SORBS2 Sorbin and SH3 domain containing 2, Felis catus

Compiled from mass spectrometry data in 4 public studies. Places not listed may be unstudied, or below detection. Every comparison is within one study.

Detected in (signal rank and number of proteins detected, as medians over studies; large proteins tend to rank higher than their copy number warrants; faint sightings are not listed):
- connective tissue [#340 of 1800 (1 study)]
- heart [#190 of 530 (1 study)]
- brain [#400 of 1300 (1 study)]
- renal medulla [#640 of 2400 (1 study)]
- renal cortex [#960 of 2600 (1 study)]